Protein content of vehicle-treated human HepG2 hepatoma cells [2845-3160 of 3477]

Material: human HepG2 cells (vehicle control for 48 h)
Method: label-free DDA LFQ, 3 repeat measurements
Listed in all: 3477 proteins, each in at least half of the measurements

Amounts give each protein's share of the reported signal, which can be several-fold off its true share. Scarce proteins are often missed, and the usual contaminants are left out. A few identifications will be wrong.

Gene	Protein name	Amount (ppm)
UBFD1	Ubiquitin domain-containing protein UBFD1	18
DEGS1	Sphingolipid delta(4)-desaturase DES1	18
DCAF7	DDB1- and CUL4-associated factor 7	18
USP24	Ubiquitin carboxyl-terminal hydrolase 24	18
ALAD	Delta-aminolevulinic acid dehydratase	18
DDX56	Probable ATP-dependent RNA helicase DDX56	18
SEC24D	SEC24D protein	18
FAM136A	Protein FAM136A	18
RHOT1	Mitochondrial Rho GTPase 1	18
MRPL2	Large ribosomal subunit protein uL2m	18
MRPL18	Large ribosomal subunit protein uL18m	18
GULP1	PTB domain-containing engulfment adapter protein 1	18
SCYL2	SCY1-like protein 2	18
UFM1	Ubiquitin-fold modifier 1	18
TOP2A	DNA topoisomerase 2-alpha	18
ATP2C1	Calcium-transporting ATPase type 2C member 1	18
RNF114	E3 ubiquitin-protein ligase RNF114	18
OSBPL8	Oxysterol-binding protein-related protein 8	18
HSPBP1	Hsp70-binding protein 1	18
EXOC3	Exocyst complex component 3	18
IER3IP1	Immediate early response 3-interacting protein 1	18
PIK3C3	Phosphatidylinositol 3-kinase catalytic subunit type 3	18
IRF3	Interferon regulatory factor 3	18
HNMT	Histamine N-methyltransferase	18
MEAK7	MTOR-associated protein MEAK7	18
PPP3R1	Calcineurin subunit B type 1	18
MRPS28	Small ribosomal subunit protein bS1m	18
SIRT2	NAD-dependent protein deacetylase sirtuin-2	17
VTN	Vitronectin	17
HDAC6	Histone deacetylase 6	17
EXOSC3	Exosome complex component RRP40	17
COMMD3	COMM domain-containing protein 3	17
TMEM11	Transmembrane protein 11, mitochondrial	17
CDK9	Cyclin-dependent kinase 9	17
PPIL3	Peptidyl-prolyl cis-trans isomerase-like 3	17
GLYR1	Cytokine-like nuclear factor N-PAC	17
SPTAN1	Spectrin alpha chain, non-erythrocytic 1	17
USP47	Ubiquitin carboxyl-terminal hydrolase 47	17
QNG1	Queuosine 5'-phosphate N-glycosylase/hydrolase	17
RNASEH2C	Ribonuclease H2 subunit C	17
COMMD9	COMM domain-containing protein 9	17
NDUFA2	NADH dehydrogenase [ubiquinone] 1 alpha subcomplex subunit 2	17
CTPS2	CTP synthase 2	17
DDX52	Probable ATP-dependent RNA helicase DDX52	17
PDCL3	Phosducin-like protein 3	17
CCDC93	Coiled-coil domain-containing protein 93	17
ACSL1	Long-chain-fatty-acid--CoA ligase 1	17
YIF1A	Protein YIF1A	17
GM2A	Ganglioside GM2 activator	17
RPL7L1	Ribosomal protein uL30-like	17
ZC2HC1A	Zinc finger C2HC domain-containing protein 1A	17
OSBPL10	Oxysterol-binding protein-related protein 10	17
GOPC	Golgi-associated PDZ and coiled-coil motif-containing protein	17
RFC5	Replication factor C subunit 5	17
SEH1L	Nucleoporin SEH1	17
SCAMP4	Secretory carrier-associated membrane protein 4	17
VPS33B	VPS33B late endosome and lysosome associated	17
PITHD1	PITH domain-containing protein 1	17
SPATA20	Spermatogenesis-associated protein 20	17
MRPL57	Large ribosomal subunit protein mL63	17
HSPA14	Heat shock 70 kDa protein 14	17
MAP1S	Microtubule-associated protein 1S	17
SHFL	Shiftless antiviral inhibitor of ribosomal frameshifting protein	17
ADAM15	Disintegrin and metalloproteinase domain-containing protein 15	17
SRA1	Steroid receptor RNA activator 1	17
QTRT1	Queuine tRNA-ribosyltransferase catalytic subunit 1	17
PTRHD1	Putative peptidyl-tRNA hydrolase PTRHD1	17
RPE	Ribulose-phosphate 3-epimerase	17
MOB4	MOB-like protein phocein	17
CADM1	Cell adhesion molecule 1	17
CLIP2	CAP-Gly domain-containing linker protein 2	17
METTL1	tRNA (guanine-N(7)-)-methyltransferase	17
XPOT	Exportin-T	17
P3H4	Endoplasmic reticulum protein SC65	17
DDX41	Probable ATP-dependent RNA helicase DDX41	17
PLAUR	Urokinase plasminogen activator surface receptor	17
DCTD	Deoxycytidylate deaminase	17
SNX17	Sorting nexin-17	17
MLKL	Mixed lineage kinase domain-like protein	17
NUDT4B/NUDT4	Diphosphoinositol polyphosphate phosphohydrolase NUDT4B	17
GOLPH3L	Golgi phosphoprotein 3-like	17
SUGP2	SURP and G-patch domain-containing protein 2	17
NUDT19	Acyl-coenzyme A diphosphatase NUDT19	17
BAIAP2	BAR/IMD domain-containing adapter protein 2	17
SLC4A7	Sodium bicarbonate cotransporter 3	17
PAK4	Serine/threonine-protein kinase PAK 4	16
LCLAT1	Lysocardiolipin acyltransferase 1	16
MTA1	Metastasis-associated protein MTA1	16
USP8	Ubiquitin carboxyl-terminal hydrolase 8	16
LXN	Latexin	16
RASA1	Ras GTPase-activating protein 1	16
NUP85	Nuclear pore complex protein Nup85	16
BDH2	Dehydrogenase/reductase SDR family member 6	16
PI4KB	Phosphatidylinositol 4-kinase beta	16
SHTN1	Shootin-1	16
DNAAF5	Dynein axonemal assembly factor 5	16
UBXN6	UBX domain-containing protein 6	16
SH3PXD2B	SH3 and PX domain-containing protein 2B	16
GYS1	Glycogen [starch] synthase, muscle	16
PHLDB1	Pleckstrin homology-like domain family B member 1	16
TMEM245	Transmembrane protein 245	16
CASP7	Caspase-7	16
UBL4A	Ubiquitin-like protein 4A	16
PLOD2	Procollagen-lysine,2-oxoglutarate 5-dioxygenase 2	16
NBN	Nibrin	16
PPP1R10	Serine/threonine-protein phosphatase 1 regulatory subunit 10	16
GEMIN4	Gem-associated protein 4	16
ATP6V1F	V-type proton ATPase subunit F	16
B4E106	Monocarboxylate transporter 1	16
ITGA11	Integrin alpha-11	16
TBC1D22A	TBC1 domain family member 22A	16
KCT2	Keratinocyte-associated transmembrane protein 2	16
LOXL2	Lysyl oxidase homolog 2	16
PPP6R1	Serine/threonine-protein phosphatase 6 regulatory subunit 1	16
AIFM2	Ferroptosis suppressor protein 1	16
OS9	Endoplasmic reticulum lectin	16
NIP7	60S ribosome subunit biogenesis protein NIP7 homolog	16
NKRF	NF-kappa-B-repressing factor	16
CST3	Cystatin-C	16
ANO6	Anoctamin-6	16
NUP188	Nucleoporin NUP188	16
COG5	Conserved oligomeric Golgi complex subunit 5	16
RBM15	RNA-binding protein 15	16
NUDT1	Oxidized purine nucleoside triphosphate hydrolase	16
NOP10	H/ACA ribonucleoprotein complex subunit 3	16
PDHX	Pyruvate dehydrogenase protein X component, mitochondrial	16
TRIM25	E3 ubiquitin/ISG15 ligase TRIM25	16
DPY19L1	Dpy-19 like C-mannosyltransferase 1	16
PPIC	Peptidyl-prolyl cis-trans isomerase C	16
MTHFS	5-formyltetrahydrofolate cyclo-ligase	16
MPDU1	Mannose-P-dolichol utilization defect 1	15
NELFB	Negative elongation factor B	15
MAD1L1	Mitotic spindle assembly checkpoint protein MAD1	15
IRF2BP2	Interferon regulatory factor 2-binding protein 2	15
VAC14	Protein VAC14 homolog	15
TRMT1L	tRNA (guanine(27)-N(2))-dimethyltransferase	15
FYTTD1	UAP56-interacting factor	15
NUBP1	Cytosolic Fe-S cluster assembly factor NUBP1	15
EXOSC2	Exosome complex component RRP4	15
AAR2	Protein AAR2 homolog	15
LNPK	Endoplasmic reticulum junction formation protein lunapark	15
C14orf159	D-glutamate cyclase, mitochondrial	15
FIP1L1	Pre-mRNA 3'-end-processing factor FIP1	15
ACOT13	Acyl-coenzyme A thioesterase 13	15
ABCF3	ATP-binding cassette sub-family F member 3	15
NIBAN1	Protein Niban 1	15
ACP2	Lysosomal acid phosphatase	15
NLE1	Notchless protein homolog 1	15
TBC1D13	TBC1 domain family member 13	15
WTAP	Pre-mRNA-splicing regulator WTAP	15
SPINT2	Kunitz-type protease inhibitor 2	15
SP1	Transcription factor Sp1	15
SLC25A4	ADP/ATP translocase 1	15
NELFE	Negative elongation factor E	15
NDUFAF3	NADH dehydrogenase [ubiquinone] 1 alpha subcomplex assembly factor 3	15
MCAT	Malonyl-CoA-acyl carrier protein transacylase, mitochondrial	15
ATP6AP2	Renin receptor	15
CCDC50	Coiled-coil domain-containing protein 50	15
ERLEC1	Endoplasmic reticulum lectin	15
ITSN1	Intersectin-1	15
RRP7A	Ribosomal RNA-processing protein 7 homolog A	15
TF	Serotransferrin	15
IPO11	Importin-11	15
DR1	Protein Dr1	15
B3KS18	cDNA FLJ35285 fis, clone PROST2008079, highly similar to Golgi phosphoprotein 3	15
OSTF1	Osteoclast-stimulating factor 1	15
RAP1A	Ras-related protein Rap-1A	15
FKBP5	Peptidyl-prolyl cis-trans isomerase FKBP5	15
POGLUT1	Protein O-glucosyltransferase 1	15
MCAM	Cell surface glycoprotein MUC18	15
SLC35A4	SLC35A4 upstream open reading frame protein	15
MAP7D1	MAP7 domain-containing protein 1	15
POLR1D	DNA-directed RNA polymerases I and III subunit RPAC2	15
GOLGA5	Golgin subfamily A member 5	15
ARIH1	E3 ubiquitin-protein ligase ARIH1	15
EMC8	ER membrane protein complex subunit 8	14
CAPN7	Calpain-7	14
NEXN	Nexilin	14
MAP1LC3B	Microtubule-associated protein 1 light chain 3 beta	14
SNAP23	Synaptosomal-associated protein 23	14
CUX1	Protein CASP	14
UBQLN2	Ubiquilin-2	14
RAB6A	small monomeric GTPase	14
TMA7/TMA7B	Translation machinery-associated protein 7	14
RPS6KA4	Ribosomal protein S6 kinase alpha-4	14
RFC3	Replication factor C subunit 3	14
VPS51	Vacuolar protein sorting-associated protein 51 homolog	14
ANKRD28	Serine/threonine-protein phosphatase 6 regulatory ankyrin repeat subunit A	14
PRPF38A	Pre-mRNA-splicing factor 38A	14
YTHDC2	3'-5' RNA helicase YTHDC2	14
UBASH3B	Ubiquitin-associated and SH3 domain-containing protein B	14
CPSF1	Cleavage and polyadenylation specificity factor subunit 1	14
WDR75	WD repeat-containing protein 75	14
WDR26	WD repeat-containing protein 26	14
SMC2	Structural maintenance of chromosomes protein 2	14
MPG	DNA-3-methyladenine glycosylase	14
HABP4	Intracellular hyaluronan-binding protein 4	14
PPAT	Amidophosphoribosyltransferase	14
SMN1	Survival motor neuron protein	14
YES1	Tyrosine-protein kinase Yes	14
FBXO7	F-box only protein 7	14
A0A1U9X9A9	PRRC2A	14
RAB9A	Ras-related protein Rab-9A	14
LRWD1	Leucine-rich repeat and WD repeat-containing protein 1	14
hCG_2044837	Sorting nexin-15	14
FERMT1	Fermitin family homolog 1	14
UBE2R2	Ubiquitin-conjugating enzyme E2 R2	14
CAPN2	Calpain-2 catalytic subunit	14
SLC4A2	Anion exchange protein 2	14
BPHL	Serine hydrolase BPHL	14
ARK2N	Protein ARK2N	14
NRM	Nurim	14
STRN	Striatin	14
RAB34	Ras-related protein Rab-34	14
EIF2AK4	eIF-2-alpha kinase GCN2	14
LYRM4	LYR motif-containing protein 4	14
TIMM8B	Mitochondrial import inner membrane translocase subunit Tim8 B	14
DVL2	Dishevelled segment polarity protein 2	14
HSF1	Heat shock factor protein 1	14
MALT1	Mucosa-associated lymphoid tissue lymphoma translocation protein 1	13
ITFG1	T-cell immunomodulatory protein	13
CSTF2	Cleavage stimulation factor subunit 2	13
ATG5	Autophagy protein 5	13
RAP2B	Ras-related protein Rap-2b	13
NOMO1	BOS complex subunit NOMO1	13
BCS1L	Mitochondrial chaperone BCS1	13
PKIA	cAMP-dependent protein kinase inhibitor alpha	13
MEN1	Menin	13
DIP2B	Disco-interacting protein 2 homolog B	13
EI24	Etoposide-induced protein 2.4 homolog	13
NOL7	U3 small nucleolar RNA-associated protein NOL7	13
BCAR3	Breast cancer anti-estrogen resistance protein 3	13
SPG21	Maspardin	13
SEPTIN5	Septin-5	13
SDHC	Succinate dehydrogenase cytochrome b560 subunit, mitochondrial	13
COQ6	Coenzyme Q6, monooxygenase	13
ANKHD1	Ankyrin repeat and KH domain-containing protein 1	13
GNB1L	Guanine nucleotide-binding protein subunit beta-like protein 1	13
VTI1B	Vesicle transport through interaction with t-SNAREs homolog 1B	13
ZFP91	E3 ubiquitin-protein ligase ZFP91	13
LANCL2	LanC-like protein 2	13
KIF3A	Kinesin-like protein KIF3A	13
SLC39A6	Zinc transporter ZIP6	13
TSTD1	Thiosulfate:glutathione sulfurtransferase	13
APOOL	MICOS complex subunit MIC27	13
ACSS1	Acetyl-coenzyme A synthetase 2-like, mitochondrial	13
HGH1	Protein HGH1 homolog	13
ATG7	Ubiquitin-like modifier-activating enzyme ATG7	13
CDH6	Cadherin-6	13
ABCB7	Iron-sulfur clusters transporter ABCB7, mitochondrial	13
GTF2B	Transcription initiation factor IIB	13
LPCAT3	Lysophospholipid acyltransferase 5	13
COMMD2	COMM domain-containing protein 2	13
CBL	E3 ubiquitin-protein ligase CBL	13
COMMD4	COMM domain-containing protein 4	13
CHST14	Carbohydrate sulfotransferase 14	13
RAB2B	Ras-related protein Rab-2B	13
HMCES	Abasic site processing protein HMCES	13
XPNPEP3	Xaa-Pro aminopeptidase 3	13
DMAC2	Distal membrane-arm assembly complex protein 2	13
BCL2L1	Bcl-2-like protein 1	13
TSFM	Elongation factor Ts, mitochondrial	13
TPBG	Trophoblast glycoprotein	13
BRI3BP	BRI3-binding protein	13
RNF25	E3 ubiquitin-protein ligase RNF25	13
UBE2C	Ubiquitin-conjugating enzyme E2 C	13
TTC38	Tetratricopeptide repeat protein 38	13
RNF2	E3 ubiquitin-protein ligase RING2	13
HACD2	Very-long-chain (3R)-3-hydroxyacyl-CoA dehydratase 2	13
VPS26C	Vacuolar protein sorting-associated protein 26C	13
PBRM1	Protein polybromo-1	13
ARFRP1	ADP-ribosylation factor-related protein 1	13
ATP6AP1	ATPase H+ transporting accessory protein 1	13
IRF2BP1	Interferon regulatory factor 2-binding protein 1	13
SERINC3	Serine incorporator 3	13
PALLD	Palladin	13
EXOSC9	Exosome complex component RRP45	13
VAMP7	Vesicle-associated membrane protein 7	12
ITM2B	Integral membrane protein 2B	12
PARP12	Protein mono-ADP-ribosyltransferase PARP12	12
POGLUT2	Protein O-glucosyltransferase 2	12
GOSR1	Golgi SNAP receptor complex member 1	12
CCDC43	Coiled-coil domain-containing protein 43	12
GPAA1	GPI-anchor transamidase component GPAA1	12
TXNDC9	Thioredoxin domain-containing protein 9	12
OSBPL11	Oxysterol-binding protein-related protein 11	12
LSM3	U6 snRNA-associated Sm-like protein LSm3	12
MRPS15	Small ribosomal subunit protein uS15m	12
ITPR2	Inositol 1,4,5-trisphosphate-gated calcium channel ITPR2	12
L1CAM	Neural cell adhesion molecule L1	12
AAK1PE=1SV=2	Uncharacterized protein FLJ45252	12
TNC	Tenascin	12
NFKBIB	NF-kappa-B inhibitor beta	12
OSBPL2	Oxysterol-binding protein-related protein 2	12
PIP4K2B	Phosphatidylinositol 5-phosphate 4-kinase type-2 beta	12
FNBP1	FNBP1 protein	12
TRIP6	Thyroid receptor-interacting protein 6	12
CLASP2	Cytoplasmic linker associated protein 2	12
NSA2	Ribosome biogenesis protein NSA2 homolog	12
APTX	Aprataxin	12
IKBKG	Inhibitor of kappa light polypeptide gene enhancer in B-cells, kinase gamma, isoform CRA_b	12
TBXAS1	Thromboxane-A synthase	12
PTPN9	Tyrosine-protein phosphatase non-receptor type 9	12
FN3K	Fructosamine-3-kinase	12
SEC24A	Protein transport protein Sec24A	12
NAXD	ATP-dependent (S)-NAD(P)H-hydrate dehydratase	12
MAN2B2	Epididymis-specific alpha-mannosidase	12
PFKL	ATP-dependent 6-phosphofructokinase, liver type	12
MRPL24	Large ribosomal subunit protein uL24m	12
PNO1	RNA-binding protein PNO1	12
CMTR1	Cap-specific mRNA (nucleoside-2'-O-)-methyltransferase 1	12
APOBEC3F	DNA dC->dU-editing enzyme APOBEC-3F	12
SPINT1	Kunitz-type protease inhibitor 1	12
ARL6IP4	ADP-ribosylation factor-like protein 6-interacting protein 4	12
NDUFB5	NADH dehydrogenase [ubiquinone] 1 beta subcomplex subunit 5, mitochondrial	12
NCAM1	Neural cell adhesion molecule 1	12